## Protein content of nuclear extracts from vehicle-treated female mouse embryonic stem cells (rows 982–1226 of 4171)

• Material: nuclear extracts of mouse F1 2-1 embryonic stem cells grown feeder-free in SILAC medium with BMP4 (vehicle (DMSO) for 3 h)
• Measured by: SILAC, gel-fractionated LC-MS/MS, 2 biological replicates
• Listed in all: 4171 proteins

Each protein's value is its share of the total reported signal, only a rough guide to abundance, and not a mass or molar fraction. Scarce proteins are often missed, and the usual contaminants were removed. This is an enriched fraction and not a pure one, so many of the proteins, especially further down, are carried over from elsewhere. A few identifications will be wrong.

| rank | gene | accession | description | abundance (ppm) | annotated in |
| --- | --- | --- | --- | --- | --- |
| 982 | Epb41l2 | O70318 | Band 4.1-like protein 2 | 110 | cytoplasm and cytoskeleton |
| 983 | Tma16 | Q9CR02 | Translation machinery-associated protein 16 | 110 | nucleus |
| 984 | Ppp2r2a | Q6P1F6 | Serine/threonine-protein phosphatase 2A 55 kDa regulatory subunit B alpha isoform | 110 |  |
| 985 | Arf6 | P62331 | ADP-ribosylation factor 6 | 110 | cytoplasm and cytosol |
| 986 | Pno1 | Q9CPS7 | RNA-binding protein PNO1 | 110 | nucleus and nucleolus |
| 987 | Nrdc | Q8BHG1 | Nardilysin | 110 | mitochondrion and cell projection |
| 988 | Eef1e1 | Q9D1M4 | Eukaryotic translation elongation factor 1 epsilon-1 | 110 | cytoplasm and nucleus |
| 989 | Clns1a | Q61189 | Methylosome subunit pICln | 110 | cytoplasm and cytosol |
| 990 | Ewsr1 | Q61545 | RNA-binding protein EWS | 110 | nucleus and cytoplasm |
| 991 | Zc3hc1 | Q80YV2 | Zinc finger C3HC-type protein 1 | 110 | nucleus |
| 992 | Rbm15 | Q0VBL3 | RNA-binding protein 15 | 110 | nucleus and nucleoplasm |
| 993 | Cyrib | Q921M7 | CYFIP-related Rac1 interactor B | 110 | membrane and mitochondrion |
| 994 | Mix23 | Q8R3Q6 | Protein MIX23 | 110 |  |
| 995 | Hint1 | P70349 | Adenosine 5'-monophosphoramidase HINT1 | 110 | cytoplasm and nucleus |
| 996 | Pdcd6 | P12815 | Programmed cell death protein 6 | 110 | endoplasmic reticulum and cytoplasmic vesicle |
| 997 | Exosc4 | Q921I9 | Exosome complex component RRP41 | 110 | cytoplasm and nucleus |
| 998 | Ctr9 | Q62018 | RNA polymerase-associated protein CTR9 homolog | 110 | nucleus |
| 999 | Eci1 | P42125 | Enoyl-CoA delta isomerase 1, mitochondrial | 110 | mitochondrion |
| 1000 | Rnf213 | E9Q555 | E3 ubiquitin-protein ligase RNF213 | 110 | cytoplasm and cytosol |
| 1001 | Usp28 | Q5I043 | Ubiquitin carboxyl-terminal hydrolase 28 | 110 | nucleus and nucleoplasm |
| 1002 | Mta1 | Q8K4B0 | Metastasis-associated protein MTA1 | 110 | nucleus and cytoplasm |
| 1003 | Uchl5 | Q9WUP7 | Ubiquitin carboxyl-terminal hydrolase isozyme L5 | 110 | cytoplasm and nucleus |
| 1004 | Rrbp1 | Q99PL5 | Ribosome-binding protein 1 | 100 | endoplasmic reticulum |
| 1005 | Dnaja1 | P63037 | DnaJ homolog subfamily A member 1 | 100 | membrane and cytoplasm |
| 1006 | Mat2b | Q99LB6 | Methionine adenosyltransferase 2 subunit beta | 100 |  |
| 1007 | Wdr82 | Q8BFQ4 | WD repeat-containing protein 82 | 100 | nucleus and chromosome |
| 1008 | Apoe | P08226 | Apolipoprotein E | 100 | secreted and extracellular space |
| 1009 | Adsl | P54822 | Adenylosuccinate lyase | 100 |  |
| 1010 | Idi1 | P58044 | Isopentenyl-diphosphate Delta-isomerase 1 | 100 | peroxisome |
| 1011 | Srbd1 | Q497V5 | S1 RNA-binding domain-containing protein 1 | 100 |  |
| 1012 | Ctnnb1 | Q02248 | Catenin beta-1 | 100 | cytoplasm and nucleus |
| 1013 | Bub3 | Q9WVA3 | Mitotic checkpoint protein BUB3 | 100 | nucleus and chromosome |
| 1014 | Brd2 | Q7JJ13 | Bromodomain-containing protein 2 | 100 | nucleus and chromosome |
| 1015 | Ppp4r3a | Q6P2K6 | Serine/threonine-protein phosphatase 4 regulatory subunit 3A | 100 | cytoplasm and cytoskeleton |
| 1016 | Cops7a | Q9CZ04 | COP9 signalosome complex subunit 7a | 100 | cytoplasm and nucleus |
| 1017 | Lactb2 | Q99KR3 | Endoribonuclease LACTB2 | 100 | mitochondrion |
| 1018 | Cyfip1 | Q7TMB8 | Cytoplasmic FMR1-interacting protein 1 | 100 | cytoplasm and perinuclear region |
| 1019 | Dimt1 | Q9D0D4 | Dimethyladenosine transferase | 100 | nucleus and nucleoplasm |
| 1020 | Sec23a | Q01405 | Protein transport protein Sec23A | 100 | cytoplasmic vesicle and copii-coated vesicle membrane |
| 1021 | Zfr | O88532 | Zinc finger RNA-binding protein | 100 | nucleus and cytoplasm |
| 1022 | Pfdn5 | Q9WU28 | Prefoldin subunit 5 | 100 | nucleus |
| 1023 | Rpl34 | Q9D1R9 | Large ribosomal subunit protein eL34 | 100 | cytoplasm and cytosol |
| 1024 | Rfc2 | Q9WUK4 | Replication factor C subunit 2 | 100 | nucleus |
| 1025 | Sdha | Q8K2B3 | Succinate dehydrogenase [ubiquinone] flavoprotein subunit, mitochondrial | 100 | mitochondrion |
| 1026 | Ftsj3 | Q9DBE9 | pre-rRNA 2'-O-ribose RNA methyltransferase FTSJ3 | 100 | nucleus and nucleolus |
| 1027 | Cth | Q8VCN5 | Cystathionine gamma-lyase | 100 | cytoplasm |
| 1028 | Orc5 | Q9WUV0 | Origin recognition complex subunit 5 | 100 | nucleus and chromosome |
| 1029 | Rbm19 | Q8R3C6 | Probable RNA-binding protein 19 | 100 | nucleus and nucleolus |
| 1030 | Sltm | Q8CH25 | SAFB-like transcription modulator | 100 | nucleus |
| 1031 | Nup98 | Q6PFD9 | Nuclear pore complex protein Nup98-Nup96 | 100 | nucleus and nuclear pore complex |
| 1032 | Pnn | O35691 | Pinin | 100 | nucleus and cell junction |
| 1033 | Sec31a | Q3UPL0 | Protein transport protein Sec31A | 100 | cytoplasm and cytoplasmic vesicle |
| 1034 | Arpc5 | Q9CPW4 | Actin-related protein 2/3 complex subunit 5 | 100 | cytoplasm and cytoskeleton |
| 1035 | Ipo11 | Q8K2V6 | Importin-11 | 100 | cytoplasm and nucleus |
| 1036 | Mtor | Q9JLN9 | Serine/threonine-protein kinase mTOR | 100 | lysosome and endoplasmic reticulum |
| 1037 | Pck2 | Q8BH04 | Phosphoenolpyruvate carboxykinase [GTP], mitochondrial | 100 | mitochondrion |
| 1038 | Dync1li1 | Q8R1Q8 | Cytoplasmic dynein 1 light intermediate chain 1 | 99 | cytoplasm and chromosome |
| 1039 | Ccar2 | Q8VDP4 | Cell cycle and apoptosis regulator protein 2 | 99 | nucleus and cytoplasm |
| 1040 | Rpa2 | Q62193 | Replication protein A 32 kDa subunit | 99 | nucleus and pml body |
| 1041 | Hibadh | Q99L13 | 3-hydroxyisobutyrate dehydrogenase, mitochondrial | 99 | mitochondrion |
| 1042 | Gdi1 | P50396 | Rab GDP dissociation inhibitor alpha | 99 | cytoplasm and Golgi |
| 1043 | Cherp | Q8CGZ0 | Calcium homeostasis endoplasmic reticulum protein | 99 | cytoplasm and perinuclear region |
| 1044 | Pitrm1 | Q8K411 | Presequence protease, mitochondrial | 99 | mitochondrion |
| 1045 | Bpnt1 | Q9Z0S1 | 3'(2'),5'-bisphosphate nucleotidase 1 | 98 |  |
| 1046 | H1-3 | P43277 | Histone H1.3 | 98 | nucleus and chromosome |
| 1047 | Nup107 | Q8BH74 | Nuclear pore complex protein Nup107 | 97 | nucleus and nuclear pore complex |
| 1048 | Nelfa | Q8BG30 | Negative elongation factor A | 97 | nucleus |
| 1049 | Fip1l1 | Q9D824 | Pre-mRNA 3'-end-processing factor FIP1 | 97 | nucleus |
| 1050 | Dnpep | Q9Z2W0 | Aspartyl aminopeptidase | 97 | cytoplasm |
| 1051 | Exosc10 | P56960 | Exosome complex component 10 | 97 | cytoplasm and nucleus |
| 1052 | Lama5 | Q61001 | Laminin subunit alpha-5 | 97 | secreted and extracellular space |
| 1053 | St13 | Q99L47 | Hsc70-interacting protein | 97 | cytoplasm |
| 1054 | Srpk1 | O70551 | SRSF protein kinase 1 | 96 | cytoplasm and nucleus |
| 1055 | Sbds | P70122 | Ribosome maturation protein SBDS | 96 | cytoplasm and nucleus |
| 1056 | Arl1 | P61211 | ADP-ribosylation factor-like protein 1 | 96 | Golgi and membrane |
| 1057 | Herc4 | Q6PAV2 | Probable E3 ubiquitin-protein ligase HERC4 | 95 | cytoplasm and cytosol |
| 1058 | Cops3 | O88543 | COP9 signalosome complex subunit 3 | 95 | cytoplasm and nucleus |
| 1059 | Csnk1a1 | Q8BK63 | Casein kinase I isoform alpha | 95 | cytoplasm and cytoskeleton |
| 1060 | Dnajc13 | G3X922 | DnaJ heat shock protein family (Hsp40) member C13 | 95 |  |
| 1061 | Nup62 | Q63850 | Nuclear pore glycoprotein p62 | 95 | nucleus and nuclear pore complex |
| 1062 | Rbpms2 | Q8VC52 | RNA-binding protein with multiple splicing 2 | 95 | cytoplasm and nucleus |
| 1063 | Ogdhl | E9Q7L0 | 2-oxoglutarate dehydrogenase-like, mitochondrial | 95 |  |
| 1064 | Afdn | Q9QZQ1 | Afadin | 95 | cell junction and adherens junction |
| 1065 | Septin9 | Q80UG5 | Septin-9 | 95 | cytoplasm and cytoskeleton |
| 1066 | Hsd17b14 | E9Q3D4 | L-fucose dehydrogenase | 94 | cytoplasm |
| 1067 | Tnpo2 | Q99LG2 | Transportin-2 | 94 | cytoplasm and nucleus |
| 1068 | Rtn4 | Q99P72 | Reticulon-4 | 94 | endoplasmic reticulum and cell membrane |
| 1069 | Ap2a1 | P17426 | AP-2 complex subunit alpha-1 | 94 | cell membrane and membrane |
| 1070 | Dnajc2 | P54103 | DnaJ homolog subfamily C member 2 | 94 | nucleus and cytoplasm |
| 1071 | Arcn1 | Q5XJY5 | Coatomer subunit delta | 94 | cytoplasm and Golgi |
| 1072 | Tsnax | Q9QZE7 | Translin-associated protein X | 93 | cytoplasm and perinuclear region |
| 1073 | Lrrc47 | Q505F5 | Leucine-rich repeat-containing protein 47 | 93 |  |
| 1074 | Slc3a2 | P10852 | Amino acid transporter heavy chain SLC3A2 | 93 | apical cell membrane and cell membrane |
| 1075 | Kntc1 | Q8C3Y4 | Kinetochore-associated protein 1 | 93 | cytoplasm and nucleus |
| 1076 | Mri1 | Q9CQT1 | Methylthioribose-1-phosphate isomerase | 92 | cytoplasm and nucleus |
| 1077 | Rps6ka1 | P18653 | Ribosomal protein S6 kinase alpha-1 | 92 | nucleus and cytoplasm |
| 1078 | Ash2l | Q91X20 | Set1/Ash2 histone methyltransferase complex subunit ASH2 | 91 | nucleus |
| 1079 | Acaa1a | Q921H8 | 3-ketoacyl-CoA thiolase A, peroxisomal | 91 | peroxisome |
| 1080 | Wdr18 | Q4VBE8 | WD repeat-containing protein 18 | 91 | nucleus and nucleolus |
| 1081 | Nampt | Q99KQ4 | Nicotinamide phosphoribosyltransferase | 91 | nucleus and cytoplasm |
| 1082 | Trmt112 | Q9DCG9 | Multifunctional methyltransferase subunit TRM112-like protein | 91 | nucleus and nucleoplasm |
| 1083 | Edc4 | Q3UJB9 | Enhancer of mRNA-decapping protein 4 | 91 | cytoplasm and p-body |
| 1084 | Ccnb1 | P24860 | G2/mitotic-specific cyclin-B1 | 90 | cytoplasm and nucleus |
| 1085 | Kpna1 | Q60960 | Importin subunit alpha-5 | 90 | cytoplasm and nucleus |
| 1086 | Xpot | Q9CRT8 | Exportin-T | 90 | nucleus and cytoplasm |
| 1087 | Fam50a | Q9WV03 | Protein FAM50A | 90 | nucleus |
| 1088 | Pak1ip1 | Q9DCE5 | p21-activated protein kinase-interacting protein 1 | 89 | nucleus and nucleolus |
| 1089 | Rfc4 | Q99J62 | Replication factor C subunit 4 | 89 | nucleus |
| 1090 | Pmpca | Q9DC61 | Mitochondrial-processing peptidase subunit alpha | 89 | mitochondrion |
| 1091 | Gstp2 | P46425 | Glutathione S-transferase P 2 | 89 |  |
| 1092 | Hadha | Q8BMS1 | Trifunctional enzyme subunit alpha, mitochondrial | 89 | mitochondrion |
| 1093 | Ppp6r3 | Q922D4 | Serine/threonine-protein phosphatase 6 regulatory subunit 3 | 89 | cytoplasm and nucleus |
| 1094 | Lin28a | Q8K3Y3 | Protein lin-28 homolog A | 88 | cytoplasm and rough endoplasmic reticulum |
| 1095 | Cfap20 | Q8BTU1 | Cilia- and flagella-associated protein 20 | 88 | nucleus and cytoplasm |
| 1096 | Ppp1r7 | Q3UM45 | Protein phosphatase 1 regulatory subunit 7 | 87 | nucleus |
| 1097 | Bcat2 | O35855 | Branched-chain-amino-acid aminotransferase, mitochondrial | 87 | mitochondrion |
| 1098 | Gcsh | Q91WK5 | Glycine cleavage system H protein, mitochondrial | 87 | mitochondrion |
| 1099 | Eed | Q921E6 | Polycomb protein EED | 87 | nucleus and chromosome |
| 1100 | Lima1 | Q9ERG0 | LIM domain and actin-binding protein 1 | 87 | cytoplasm and cell junction |
| 1101 | Fis1 | Q9CQ92 | Mitochondrial fission 1 protein | 87 | mitochondrion and peroxisome |
| 1102 | Cbr3 | Q8K354 | Carbonyl reductase [NADPH] 3 | 86 | cytoplasm |
| 1103 | Stmn1 | P54227 | Stathmin | 86 | cytoplasm and cytoskeleton |
| 1104 | Yy1 | Q00899 | Transcriptional repressor protein YY1 | 86 | nucleus and cytoplasm |
| 1105 | Ube2v2 | Q9D2M8 | Ubiquitin-conjugating enzyme E2 variant 2 | 86 |  |
| 1106 | Cenpf | E9Q3P4 | Centromere protein F | 86 |  |
| 1107 | Ddx52 | Q8K301 | Probable ATP-dependent RNA helicase DDX52 | 85 | nucleus and nucleolus |
| 1108 | Oard1 | Q8R5F3 | ADP-ribose glycohydrolase OARD1 | 85 | nucleus and nucleoplasm |
| 1109 | Bysl | O54825 | Bystin | 85 | cytoplasm and nucleus |
| 1110 | Cul1 | Q9WTX6 | Cullin-1 | 85 |  |
| 1111 | Fen1 | P39749 | Flap endonuclease 1 | 85 | nucleus and nucleolus |
| 1112 | Naxe | Q8K4Z3 | NAD(P)H-hydrate epimerase | 85 | mitochondrion and secreted |
| 1113 | Sar1a | Q99JZ4 | small monomeric GTPase | 84 |  |
| 1114 | Thada | A8C756 | tRNA (32-2'-O)-methyltransferase regulator THADA | 84 |  |
| 1115 | Exosc6 | Q8BTW3 | Exosome complex component MTR3 | 84 | cytoplasm and nucleus |
| 1116 | Iars2 | Q8BIJ6 | Isoleucine--tRNA ligase, mitochondrial | 84 | mitochondrion |
| 1117 | Noc4l | Q8BHY2 | Nucleolar complex protein 4 homolog | 84 | nucleus and nucleolus |
| 1118 | Cul2 | Q9D4H8 | Cullin-2 | 83 | nucleus |
| 1119 | Nap1l4 | Q78ZA7 | Nucleosome assembly protein 1-like 4 | 83 | nucleus and cytoplasm |
| 1120 | Sart1 | Q9Z315 | U4/U6.U5 tri-snRNP-associated protein 1 | 83 | nucleus |
| 1121 | Wdr36 | Q3TAQ9 | WD repeat domain 36 | 83 |  |
| 1122 | Rab14 | Q91V41 | Ras-related protein Rab-14 | 83 | recycling endosome and early endosome membrane |
| 1123 | Gigyf2 | Q6Y7W8 | GRB10-interacting GYF protein 2 | 83 |  |
| 1124 | Mthfd2 | P18155 | Bifunctional methylenetetrahydrofolate dehydrogenase/cyclohydrolase, mitochondrial | 83 | mitochondrion |
| 1125 | Prdx5 | P99029 | Peroxiredoxin-5, mitochondrial | 83 | mitochondrion and cytoplasm |
| 1126 | Paf1 | Q8K2T8 | RNA polymerase II-associated factor 1 homolog | 83 | nucleus |
| 1127 | Thoc1 | Q8R3N6 | THO complex subunit 1 | 82 | nucleus and nucleoplasm |
| 1128 | Nop14 | Q8R3N1 | Nucleolar protein 14 | 82 | nucleus and nucleolus |
| 1129 | Pola2 | P33611 | DNA polymerase alpha subunit B | 82 | nucleus |
| 1130 | Fermt2 | Q8CIB5 | Fermitin family homolog 2 | 82 | cytoplasm and cell cortex |
| 1131 | Cnbp | P53996 | CCHC-type zinc finger nucleic acid binding protein | 82 | nucleus and cytoplasm |
| 1132 | Pura | P42669 | Transcriptional activator protein Pur-alpha | 82 | nucleus |
| 1133 | Ube4b | Q9ES00 | Ubiquitin conjugation factor E4 B | 82 | cytoplasm and nucleus |
| 1134 | Eif3j1 | Q3UGC7 | Eukaryotic translation initiation factor 3 subunit J-A | 82 | cytoplasm |
| 1135 | Bend3 | Q6PAL0 | BEN domain-containing protein 3 | 82 | nucleus and nucleolus |
| 1136 | Pdha1 | P35486 | Pyruvate dehydrogenase E1 component subunit alpha, somatic form, mitochondrial | 82 | mitochondrion |
| 1137 | Cdk2 | P97377 | Cyclin-dependent kinase 2 | 81 | cytoplasm and cytoskeleton |
| 1138 | Lamb1 | P02469 | Laminin subunit beta-1 | 81 | secreted and extracellular space |
| 1139 | Grb2 | Q60631 | Growth factor receptor-bound protein 2 | 81 | nucleus and cytoplasm |
| 1140 | Ubap2 | Q91VX2 | Ubiquitin-associated protein 2 | 81 | nucleus and chromosome |
| 1141 | Lypla1 | P97823 | Acyl-protein thioesterase 1 | 81 | cytoplasm and cell membrane |
| 1142 | Ddx10 | Q80Y44 | Probable ATP-dependent RNA helicase DDX10 | 81 | cytoplasm and nucleus |
| 1143 | Dhx36 | Q8VHK9 | ATP-dependent DNA/RNA helicase DHX36 | 81 | nucleus and cytoplasm |
| 1144 | Adk | P55264 | Adenosine kinase | 81 | nucleus and cytoplasm |
| 1145 | Rfc1 | P35601 | Replication factor C subunit 1 | 81 | nucleus |
| 1146 | Myh14 | Q6URW6 | Myosin-14 | 81 |  |
| 1147 | Pls3 | Q99K51 | Plastin-3 | 81 | cytoplasm |
| 1148 | Ercc6l | Q8BHK9 | DNA excision repair protein ERCC-6-like | 81 | chromosome and centromere |
| 1149 | Edf1 | Q9JMG1 | Endothelial differentiation-related factor 1 | 80 | cytoplasm and nucleus |
| 1150 | Hars1 | Q61035 | Histidine--tRNA ligase, cytoplasmic | 80 | cytoplasm |
| 1151 | Ddx49 | Q4FZF3 | Probable ATP-dependent RNA helicase DDX49 | 80 | nucleus and nucleolus |
| 1152 | Ncbp1 | Q3UYV9 | Nuclear cap-binding protein subunit 1 | 80 | nucleus and cytoplasm |
| 1153 | Polr2g | P62488 | DNA-directed RNA polymerase II subunit RPB7 | 80 | nucleus |
| 1154 | Atp2a2 | O55143 | Sarcoplasmic/endoplasmic reticulum calcium ATPase 2 | 80 | endoplasmic reticulum and sarcoplasmic reticulum membrane |
| 1155 | Hdac6 | Q9Z2V5 | Protein deacetylase HDAC6 | 79 | cytoplasm and cytoskeleton |
| 1156 | Cnot9 | Q9JKY0 | CCR4-NOT transcription complex subunit 9 | 79 | nucleus and cytoplasm |
| 1157 | Aco1 | P28271 | Cytoplasmic aconitate hydratase | 79 | cytoplasm and cytosol |
| 1158 | Cdc37 | Q61081 | Hsp90 co-chaperone Cdc37 | 79 | cytoplasm |
| 1159 | Luc7l | Q9CYI4 | Putative RNA-binding protein Luc7-like 1 | 79 |  |
| 1160 | Stk24 | Q99KH8 | Serine/threonine-protein kinase 24 | 79 | cytoplasm and nucleus |
| 1161 | Rbm17 | Q8JZX4 | Splicing factor 45 | 78 | nucleus |
| 1162 | Rcor2 | Q8C796 | REST corepressor 2 | 78 | nucleus |
| 1163 | Aldh18a1 | Q9Z110 | Delta-1-pyrroline-5-carboxylate synthase | 78 | mitochondrion |
| 1164 | Rnaseh2a | Q9CWY8 | Ribonuclease H2 subunit A | 78 | nucleus |
| 1165 | Ppm1g | Q61074 | Protein phosphatase 1G | 78 | nucleus and membrane |
| 1166 | Suclg2 | Q9Z2I8 | Succinate--CoA ligase [GDP-forming] subunit beta, mitochondrial | 78 | mitochondrion |
| 1167 | Dctn1 | O08788 | Dynactin subunit 1 | 77 | cytoplasm and cytoskeleton |
| 1168 | Psph | Q99LS3 | Phosphoserine phosphatase | 77 | cytoplasm and cytosol |
| 1169 | Nedd8 | P29595 | Ubiquitin-like protein NEDD8 | 77 | nucleus |
| 1170 | Pdxdc1 | Q99K01 | Pyridoxal-dependent decarboxylase domain-containing protein 1 | 76 |  |
| 1171 | Nol9 | Q3TZX8 | Polynucleotide 5'-hydroxyl-kinase NOL9 | 76 | nucleus and nucleolus |
| 1172 | Ostf1 | Q62422 | Osteoclast-stimulating factor 1 | 76 | cytoplasm |
| 1173 | Prpsap2 | Q8R574 | Phosphoribosyl pyrophosphate synthase-associated protein 2 | 76 |  |
| 1174 | Ddah2 | Q99LD8 | Putative hydrolase DDAH2 | 76 | cytoplasm and mitochondrion |
| 1175 | Smarcad1 | Q04692 | SWI/SNF-related matrix-associated actin-dependent regulator of chromatin subfamily A containing DEAD/H box 1 | 76 | nucleus and chromosome |
| 1176 | Lsm4 | Q9QXA5 | U6 snRNA-associated Sm-like protein LSm4 | 75 | nucleus |
| 1177 | Mrto4 | Q9D0I8 | mRNA turnover protein 4 homolog | 75 | nucleus and nucleolus |
| 1178 | Cwc22 | Q8C5N3 | Pre-mRNA-splicing factor CWC22 homolog | 75 | nucleus |
| 1179 | Plrg1 | Q922V4 | Pleiotropic regulator 1 | 75 | nucleus |
| 1180 | Gmfb | Q9CQI3 | Glia maturation factor beta | 75 |  |
| 1181 | Nmral1 | Q8K2T1 | NmrA-like family domain-containing protein 1 | 75 | cytoplasm and perinuclear region |
| 1182 | Uck2 | Q99PM9 | Uridine-cytidine kinase 2 | 74 |  |
| 1183 | Ttll12 | Q3UDE2 | Tubulin--tyrosine ligase-like protein 12 | 74 | cytoplasm and midbody |
| 1184 | Anxa11 | P97384 | Annexin A11 | 74 | cytoplasm and melanosome |
| 1185 | Pdcd10 | Q8VE70 | Programmed cell death protein 10 | 74 | cytoplasm and Golgi |
| 1186 | Lgals3 | P16110 | Galectin-3 | 74 | cytoplasm and nucleus |
| 1187 | Terf1 | P70371 | Telomeric repeat-binding factor 1 | 73 | nucleus and chromosome |
| 1188 | Zc3h18 | Q0P678 | Zinc finger CCCH domain-containing protein 18 | 73 | nucleus |
| 1189 | Gemin5 | Q8BX17 | Gem-associated protein 5 | 73 | nucleus and nucleoplasm |
| 1190 | Sumo2 | P61957 | Small ubiquitin-related modifier 2 | 73 | nucleus and pml body |
| 1191 | Scaf4 | Q7TSH6 | SR-related and CTD-associated factor 4 | 73 | nucleus |
| 1192 | Pald1 | A0A0R4J007 | Paladin | 73 |  |
| 1193 | Ubr2 | Q6WKZ8 | E3 ubiquitin-protein ligase UBR2 | 72 | nucleus and chromosome |
| 1194 | Srp68 | Q8BMA6 | Signal recognition particle subunit SRP68 | 72 | cytoplasm and nucleus |
| 1195 | Ctnnd1 | P30999 | Catenin delta-1 | 72 | cell junction and adherens junction |
| 1196 | Ak1 | Q9R0Y5 | Adenylate kinase isoenzyme 1 | 72 | cytoplasm |
| 1197 | Fxr2 | Q9WVR4 | RNA-binding protein FXR2 | 72 | cytoplasm and cytoplasmic ribonucleoprotein granule |
| 1198 | Bckdk | O55028 | Branched-chain alpha-ketoacid dehydrogenase kinase | 72 | mitochondrion |
| 1199 | Ppp2r1b | Q7TNP2 | Serine/threonine-protein phosphatase 2A 65 kDa regulatory subunit A beta isoform | 72 |  |
| 1200 | Lrrc59 | Q922Q8 | Leucine-rich repeat-containing protein 59 | 72 | microsome membrane and endoplasmic reticulum |
| 1201 | Rbm10 | Q99KG3 | RNA-binding protein 10 | 72 | nucleus |
| 1202 | Adprh | P54923 | ADP-ribosylhydrolase ARH1 | 72 |  |
| 1203 | Cpsf3 | Q9QXK7 | Cleavage and polyadenylation specificity factor subunit 3 | 72 | nucleus |
| 1204 | Gnb1 | P62874 | Guanine nucleotide-binding protein G(I)/G(S)/G(T) subunit beta-1 | 72 |  |
| 1205 | Gemin2 | Q9CQQ4 | Gem-associated protein 2 | 71 | nucleus and gem |
| 1206 | Hp1bp3 | Q3TEA8 | Heterochromatin protein 1-binding protein 3 | 71 | nucleus and chromosome |
| 1207 | Hnrnpll | Q921F4 | Heterogeneous nuclear ribonucleoprotein L-like | 71 |  |
| 1208 | Phf11 | A6H5X4 | PHD finger protein 11 | 71 | nucleus |
| 1209 | Golph3 | Q9CRA5 | Golgi phosphoprotein 3 | 71 | Golgi and mitochondrion |
| 1210 | Bms1 | Q6PGF5 | BMS1 homolog, ribosome assembly protein (Yeast) | 71 |  |
| 1211 | Cops2 | P61202 | COP9 signalosome complex subunit 2 | 71 | cytoplasm and nucleus |
| 1212 | Oga | Q9EQQ9 | Protein O-GlcNAcase | 70 | cytoplasm and nucleus |
| 1213 | Wdr75 | Q3U821 | WD repeat-containing protein 75 | 70 | nucleus and nucleolus |
| 1214 | Znf207 | Q9JMD0 | BUB3-interacting and GLEBS motif-containing protein ZNF207 | 70 | nucleus and chromosome |
| 1215 | Xrcc1 | Q60596 | DNA repair protein XRCC1 | 70 | nucleus and chromosome |
| 1216 | Afg2a | Q3UMC0 | ATPase family gene 2 protein homolog A | 70 | cytoplasm and mitochondrion |
| 1217 | Cbx5 | Q61686 | Chromobox protein homolog 5 | 70 | nucleus and chromosome |
| 1218 | Rbm28 | Q8CGC6 | RNA-binding protein 28 | 70 | nucleus and nucleolus |
| 1219 | Heatr3 | Q8BQM4 | HEAT repeat-containing protein 3 | 69 |  |
| 1220 | Vapa | Q9WV55 | Vesicle-associated membrane protein-associated protein A | 69 | endoplasmic reticulum and cell membrane |
| 1221 | Psmd4 | O35226 | 26S proteasome non-ATPase regulatory subunit 4 | 69 |  |
| 1222 | Aldh16a1 | Q571I9 | Aldehyde dehydrogenase family 16 member A1 | 69 |  |
| 1223 | Aurkb | O70126 | Aurora kinase B | 69 | nucleus and chromosome |
| 1224 | Pir | Q9D711 | Pirin | 69 | nucleus and cytoplasm |
| 1225 | Arf5 | P84084 | ADP-ribosylation factor 5 | 69 | Golgi and cytoplasm |
| 1226 | Kif13b | E9Q4K7 | Kinesin-like protein | 68 |  |